**Oryza sativa Os12g0277400 (RING-type E3 ubiquitin transferase)**

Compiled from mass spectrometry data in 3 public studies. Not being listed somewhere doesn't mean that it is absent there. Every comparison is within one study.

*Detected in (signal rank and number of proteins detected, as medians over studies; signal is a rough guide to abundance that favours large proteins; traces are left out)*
* seedling  #2100 of 4200 (1 study)
* leaf  #3000 of 7700 (2 studies, 2700 to 3300)
* seed  #3500 of 6000 (1 study)

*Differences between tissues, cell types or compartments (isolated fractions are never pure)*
* seed vs leaf, in Oryza sativa: 1.7-fold lower (n=3)